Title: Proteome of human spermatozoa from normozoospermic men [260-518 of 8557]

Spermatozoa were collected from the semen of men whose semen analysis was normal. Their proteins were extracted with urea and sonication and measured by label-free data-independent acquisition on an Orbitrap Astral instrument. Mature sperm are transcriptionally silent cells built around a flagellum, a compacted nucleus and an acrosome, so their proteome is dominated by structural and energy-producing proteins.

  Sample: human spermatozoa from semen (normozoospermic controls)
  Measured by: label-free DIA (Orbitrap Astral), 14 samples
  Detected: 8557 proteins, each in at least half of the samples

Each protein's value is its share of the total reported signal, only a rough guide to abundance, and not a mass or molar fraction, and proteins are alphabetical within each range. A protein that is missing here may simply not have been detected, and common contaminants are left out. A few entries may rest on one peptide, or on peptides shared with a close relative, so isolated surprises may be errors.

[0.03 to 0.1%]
Gene name	Protein id	Description
ABHD16A	O95870	Phosphatidylserine lipase ABHD16A
ABTB2	Q8N961	Ankyrin repeat and BTB/POZ domain-containing protein 2
ACADS	P16219	Short-chain specific acyl-CoA dehydrogenase, mitochondrial
ACLY	P53396	ATP-citrate synthase
ACTL7A	Q9Y615	Actin-like protein 7A
ACTL9	Q8TC94	Actin-like protein 9
ACTR1B	P42025	Beta-centractin
ACTRT3	Q9BYD9	Actin-related protein T3
AHCY	P23526	Adenosylhomocysteinase
AK7	Q96M32	Adenylate kinase 7
AKR1A1	P14550	Aldo-keto reductase family 1 member A1
AKR1B1	P15121	Aldo-keto reductase family 1 member B1
ALB	P02768	Albumin
ANXA6	P08133	Annexin A6
APRT	P07741	Adenine phosphoribosyltransferase
ARHGAP8	P85298	Rho GTPase-activating protein 8
ARHGDIA	P52565	Rho GDP-dissociation inhibitor 1
ARL1	P40616	ADP-ribosylation factor-like protein 1
ARPC4	P59998	Actin-related protein 2/3 complex subunit 4
ATP1A4	Q13733	Sodium/potassium-transporting ATPase subunit alpha-4
ATP1B3	P54709	Sodium/potassium-transporting ATPase subunit beta-3
ATP5PB	P24539	ATP synthase peripheral stalk subunit b, mitochondrial
ATP5PO	P48047	ATP synthase peripheral stalk subunit OSCP, mitochondrial
B2M	P61769	Beta-2-microglobulin
BPIFA3	Q9BQP9	BPI fold-containing family A member 3
CA4	P22748	Carbonic anhydrase 4
CAND1	Q86VP6	Cullin-associated NEDD8-dissociated protein 1
CAPZB	P47756	F-actin-capping protein subunit beta
CCDC136	Q96JN2	Coiled-coil domain-containing protein 136
CCDC50	Q8IVM0	Coiled-coil domain-containing protein 50
CCDC63	Q8NA47	Coiled-coil domain-containing protein 63
CCT5	P48643	T-complex protein 1 subunit epsilon
CD177	Q8N6Q3	CD177 antigen
CD55	P08174	Complement decay-accelerating factor
CDC42	P60953	Cell division control protein 42 homolog
CFAP20	Q9Y6A4	Cilia- and flagella-associated protein 20
CFL1	P23528	Cofilin-1
CIMIP2A	Q6J272	Ciliary microtubule inner protein 2A
CISD1	Q9NZ45	CDGSH iron-sulfur domain-containing protein 1
CKAP4	Q07065	Cytoskeleton-associated protein 4
CNDP2	Q96KP4	Cytosolic non-specific dipeptidase
COG8	Q96MW5	Conserved oligomeric Golgi complex subunit 8
CPD	O75976	Carboxypeptidase D
CPZ	Q66K79	Carboxypeptidase Z
CRAT	P43155	Carnitine O-acetyltransferase
CRISP2	P16562	Cysteine-rich secretory protein 2
CSE1L	P55060	Exportin-2
CSNK2A1	P68400	Casein kinase II subunit alpha
CSNK2B	P67870	Casein kinase II subunit beta
CYB5R2	Q6BCY4	NADH-cytochrome b5 reductase 2
CYB5R3	P00387	NADH-cytochrome b5 reductase 3
DAD1	P61803	Dolichyl-diphosphooligosaccharide--protein glycosyltransferase subunit DAD1
DARS1	P14868	Aspartate--tRNA ligase, cytoplasmic
DEFB126	Q9BYW3	Beta-defensin 126
DGUOK	Q16854	Deoxyguanosine kinase, mitochondrial
DNAH7	Q8WXX0	Dynein axonemal heavy chain 7
DNAH8	Q96JB1	Dynein axonemal heavy chain 8
DNAJB6	O75190	DnaJ homolog subfamily B member 6
DNAJB8	Q8NHS0	DnaJ homolog subfamily B member 8
DNAJC11	Q9NVH1	DnaJ homolog subfamily C member 11
DNALI1	O14645	Axonemal dynein light intermediate polypeptide 1
DPY19L2	Q6NUT2	Probable C-mannosyltransferase DPY19L2
DYNC1H1	Q14204	Cytoplasmic dynein 1 heavy chain 1
ECHS1	P30084	Enoyl-CoA hydratase, mitochondrial
ECI1	P42126	Enoyl-CoA delta isomerase 1, mitochondrial
EEF1D	P29692	Elongation factor 1-delta
EEF1E1	O43324	Eukaryotic translation elongation factor 1 epsilon-1
EIF5A	P63241	Eukaryotic translation initiation factor 5A-1
ELOB	Q15370	Elongin-B
ELOC	Q15369	Elongin-C
ENO2	P09104	Gamma-enolase
EQTN	Q9NQ60	Equatorin
ERGIC3	Q9Y282	Endoplasmic reticulum-Golgi intermediate compartment protein 3
ERLIN2	O94905	Erlin-2
ETFA	P13804	Electron transfer flavoprotein subunit alpha, mitochondrial
FAAH	O00519	Fatty-acid amide hydrolase 1
FMR1NB	Q8N0W7	FMR1 neighbor protein
FNDC8	Q8TC99	Fibronectin type III domain-containing protein 8
FSIP2	Q5CZC0	Fibrous sheath-interacting protein 2
GANAB	Q14697	Neutral alpha-glucosidase AB
GARIN5B	Q8N5Q1	Golgi-associated RAB2 interactor protein 5B
GARS1	P41250	Glycine--tRNA ligase
GFPT1	Q06210	Glutamine--fructose-6-phosphate aminotransferase [isomerizing] 1
GGH	Q92820	Gamma-glutamyl hydrolase
GHITM	Q9H3K2	Growth hormone-inducible transmembrane protein
GK3	Q14409	Glycerol kinase 3
GOT2	P00505	Aspartate aminotransferase, mitochondrial
GPD1L	Q8N335	Glycerol-3-phosphate dehydrogenase 1-like protein
GSTP1	P09211	Glutathione S-transferase P
H2AB2	P0C5Z0	Histone H2A-Bbd type 2/3
H3-7	Q5TEC6	Histone H3-7
HADH	Q16836	Hydroxyacyl-coenzyme A dehydrogenase, mitochondrial
HAGH	Q16775	Hydroxyacylglutathione hydrolase, mitochondrial
HEATR5A	Q86XA9	HEAT repeat-containing protein 5A
HIBADH	P31937	3-hydroxyisobutyrate dehydrogenase, mitochondrial
HM13	Q8TCT9	Signal peptide peptidase
HS3ST5	Q8IZT8	Heparan sulfate glucosamine 3-O-sulfotransferase 5
HSD17B10	Q99714	3-hydroxyacyl-CoA dehydrogenase type-2
HSP90AB3P	Q58FF7	Putative heat shock protein HSP 90-beta-3
HSPA4L	O95757	Heat shock 70 kDa protein 4L
HYOU1	Q9Y4L1	Hypoxia up-regulated protein 1
IARS2	Q9NSE4	Isoleucine--tRNA ligase, mitochondrial
IDE	P14735	Insulin-degrading enzyme
IDH3A	P50213	Isocitrate dehydrogenase [NAD] subunit alpha, mitochondrial
IL4I1	Q96RQ9	L-amino-acid oxidase
IMMT	Q16891	MICOS complex subunit MIC60
IMPA1	P29218	Inositol monophosphatase 1
IPO5	O00410	Importin-5
IRGC	Q6NXR0	Interferon-inducible GTPase 5
IVD	P26440	Isovaleryl-CoA dehydrogenase, mitochondrial
IZUMO3	Q5VZ72	Izumo sperm-egg fusion protein 3
KPNB1	Q14974	Importin subunit beta-1
LACTB2	Q53H82	Endoribonuclease LACTB2
LAMA2	P24043	Laminin subunit alpha-2
LAMP1	P11279	Lysosome-associated membrane glycoprotein 1
LANCL1	O43813	Glutathione S-transferase LANCL1
LCP1	P13796	Plastin-2
LMAN1	P49257	Protein ERGIC-53
LMBR1	Q8WVP7	Limb region 1 protein homolog
LRRC37A	A6NMS7	Leucine-rich repeat-containing protein 37A
LYZL6	O75951	Lysozyme-like protein 6
MDH1	P40925	Malate dehydrogenase, cytoplasmic
ME2	P23368	NAD-dependent malic enzyme, mitochondrial
MIA3	Q5JRA6	Transport and Golgi organization protein 1 homolog
MIF	P14174	Macrophage migration inhibitory factor
MME	P08473	Neprilysin
MPDU1	O75352	Mannose-P-dolichol utilization defect 1 protein
MPST	P25325	3-mercaptopyruvate sulfurtransferase
MYH10	P35580	Myosin-10
MYH9	P35579	Myosin-9
MYL6B	P14649	Myosin light chain 6B
NAGK	Q9UJ70	N-acetyl-D-glucosamine kinase
NAMPT	P43490	Nicotinamide phosphoribosyltransferase
NDRG3	Q9UGV2	Protein NDRG3
NDUFA4	O00483	Cytochrome c oxidase subunit NDUFA4
NDUFS1	P28331	NADH-ubiquinone oxidoreductase 75 kDa subunit, mitochondrial
NME5	P56597	Nucleoside diphosphate kinase homolog 5
NME7	Q9Y5B8	Nucleoside diphosphate kinase homolog 7
NME8	Q8N427	Thioredoxin domain-containing protein 3
NPC2	P61916	NPC intracellular cholesterol transporter 2
NPEPPS	P55786	Puromycin-sensitive aminopeptidase
NSF	P46459	Vesicle-fusing ATPase
NT5C1B	Q96P26	Cytosolic 5'-nucleotidase 1B
NUP155	O75694	Nuclear pore complex protein Nup155
NUP93	Q8N1F7	Nuclear pore complex protein Nup93
OAZ3	Q9UMX2	Ornithine decarboxylase antizyme 3
OGDH	Q02218	2-oxoglutarate dehydrogenase complex component E1
OLFM4	Q6UX06	Olfactomedin-4
OTUB2	Q96DC9	Ubiquitin thioesterase OTUB2
PACRG	Q96M98	Parkin coregulated gene protein
PAFAH1B2	P68402	Platelet-activating factor acetylhydrolase IB subunit alpha2
PAICS	P22234	Bifunctional phosphoribosylaminoimidazole carboxylase/phosphoribosylaminoimidazole succinocarboxamide synthetase
PARK7	Q99497	Parkinson disease protein 7
PATE1	Q8WXA2	Prostate and testis expressed protein 1
PCBP2	Q15366	Poly(rC)-binding protein 2
PDHA1	P08559	Pyruvate dehydrogenase E1 component subunit alpha, somatic form, mitochondrial
PDHX	O00330	Pyruvate dehydrogenase protein X component, mitochondrial
PDIA4	P13667	Protein disulfide-isomerase A4
PDIA6	Q15084	Protein disulfide-isomerase A6
PFKM	P08237	ATP-dependent 6-phosphofructokinase, muscle type
PFN1	P07737	Profilin-1
PHB2	Q99623	Prohibitin-2
POC1B	Q8TC44	POC1 centriolar protein homolog B
PPP1CC	P36873	Serine/threonine-protein phosphatase PP1-gamma catalytic subunit
PPP1R7	Q15435	Protein phosphatase 1 regulatory subunit 7
PPP2R1A	P30153	Serine/threonine-protein phosphatase 2A 65 kDa regulatory subunit A alpha isoform
PRDX2	P32119	Peroxiredoxin-2
PRKACA	P17612	cAMP-dependent protein kinase catalytic subunit alpha
PRKAR1A	P10644	cAMP-dependent protein kinase type I-alpha regulatory subunit
PRPS1L1	P21108	Ribose-phosphate pyrophosphokinase 3
PRXL2A	Q9BRX8	Peroxiredoxin-like 2A
PSAP	P07602	Prosaposin
PSMA1	P25786	Proteasome subunit alpha type-1
PSMA3	P25788	Proteasome subunit alpha type-3
PSMA4	P25789	Proteasome subunit alpha type-4
PSMB1	P20618	Proteasome subunit beta type-1
PSMB2	P49721	Proteasome subunit beta type-2
PSMB3	P49720	Proteasome subunit beta type-3
PSMB7	Q99436	Proteasome subunit beta type-7
PSMC1	P62191	26S proteasome regulatory subunit 4
PSMC2	P35998	26S proteasome regulatory subunit 7
PSMD1	Q99460	26S proteasome non-ATPase regulatory subunit 1
PSMD11	O00231	26S proteasome non-ATPase regulatory subunit 11
PSMD13	Q9UNM6	26S proteasome non-ATPase regulatory subunit 13
PSMD2	Q13200	26S proteasome non-ATPase regulatory subunit 2
PSMD3	O43242	26S proteasome non-ATPase regulatory subunit 3
PSME4	Q14997	Proteasome activator complex subunit 4
PTDSS2	Q9BVG9	Phosphatidylserine synthase 2
PYGM	P11217	Glycogen phosphorylase, muscle form
RAB14	P61106	Ras-related protein Rab-14
RAB7A	P51149	Ras-related protein Rab-7a
RAN	P62826	GTP-binding nuclear protein Ran
RARS1	P54136	Arginine--tRNA ligase, cytoplasmic
RBM25	P49756	RNA-binding protein 25
REEP5	Q00765	Receptor expression-enhancing protein 5
RHOC	P08134	Rho-related GTP-binding protein RhoC
ROPN1L	Q96C74	Ropporin-1-like protein
RPLP0	P05388	Large ribosomal subunit protein uL10
RPS16	P62249	Small ribosomal subunit protein uS9
RPS2	P15880	Small ribosomal subunit protein uS5
RPS3	P23396	Small ribosomal subunit protein uS3
RPS3A	P61247	Small ribosomal subunit protein eS1
RPS5	P46782	Small ribosomal subunit protein uS7
RPS9	P46781	Small ribosomal subunit protein uS4
RSPH1	Q8WYR4	Radial spoke head 1 homolog
RSPH6A	Q9H0K4	Radial spoke head protein 6 homolog A
S100A8	P05109	Protein S100-A8
SACM1L	Q9NTJ5	Phosphatidylinositol-3-phosphatase SAC1
SAR1A	Q9NR31	Small COPII coat GTPase SAR1A
SAXO1	Q8IYX7	Stabilizer of axonemal microtubules 1
SDHB	P21912	Succinate dehydrogenase [ubiquinone] iron-sulfur subunit, mitochondrial
SDHC	Q99643	Succinate dehydrogenase cytochrome b560 subunit, mitochondrial
SEC22B	O75396	Vesicle-trafficking protein SEC22b
SEPTIN4	O43236	Septin-4
SERPINB6	P35237	Serpin B6
SLC25A10	Q9UBX3	Mitochondrial dicarboxylate carrier
SLC25A19	Q9HC21	Mitochondrial thiamine pyrophosphate carrier
SLC25A4	P12235	ADP/ATP translocase 1
SMS	P52788	Spermine synthase
SOD2	P04179	Superoxide dismutase [Mn], mitochondrial
SPACA5	Q96QH8	Sperm acrosome-associated protein 5
SPAG6	O75602	Sperm-associated antigen 6
SPAM1	P38567	Hyaluronidase PH-20
SPATA31F1	Q6ZU69	Protein SPATA31F1
SPCS1	Q9Y6A9	Signal peptidase complex subunit 1
SPCS2	Q15005	Signal peptidase complex subunit 2
SPMIP8	Q6URK8	Sperm microtubule inner protein 8
ST13	P50502	Hsc70-interacting protein
STT3A	P46977	Dolichyl-diphosphooligosaccharide--protein glycosyltransferase subunit STT3A
SUCLG1	P53597	Succinate--CoA ligase [ADP/GDP-forming] subunit alpha, mitochondrial
SYNGR1	O43759	Synaptogyrin-1
SYNGR4	O95473	Synaptogyrin-4
TECR	Q9NZ01	Very-long-chain enoyl-CoA reductase
TEKTL1	Q8IYK2	Tektin-like protein 1
TGM2	P21980	Protein-glutamine gamma-glutamyltransferase 2
TIMP3	P35625	Metalloproteinase inhibitor 3
TKT	P29401	Transketolase
TMED4	Q7Z7H5	Transmembrane emp24 domain-containing protein 4
TMEM126A	Q9H061	Transmembrane protein 126A
TMEM190	Q8WZ59	Transmembrane protein 190
TMEM89	A2RUT3	Transmembrane protein 89
TMX4	Q9H1E5	Thioredoxin-related transmembrane protein 4
TPP2	P29144	Tripeptidyl-peptidase 2
TSGA10	Q9BZW7	Testis-specific gene 10 protein
TSN	Q15631	Translin
TSPAN16	Q9UKR8	Tetraspanin-16
TSSK2	Q96PF2	Testis-specific serine/threonine-protein kinase 2
TUBB8	Q3ZCM7	Tubulin beta-8 chain
TUFM	P49411	Elongation factor Tu, mitochondrial
UBA1	P22314	Ubiquitin-like modifier-activating enzyme 1
UGP2	Q16851	UTP--glucose-1-phosphate uridylyltransferase
UQCRC2	P22695	Cytochrome b-c1 complex subunit 2, mitochondrial
UQCRFS1	P47985	Cytochrome b-c1 complex subunit Rieske, mitochondrial
UQCRH	P07919	Cytochrome b-c1 complex subunit 6, mitochondrial
UQCRQ	O14949	Cytochrome b-c1 complex subunit 8
VAMP2	P63027	Vesicle-associated membrane protein 2
VDAC1	P21796	Non-selective voltage-gated ion channel VDAC1
WFDC9	Q8NEX5	Protein WFDC9
XPO7	Q9UIA9	Exportin-7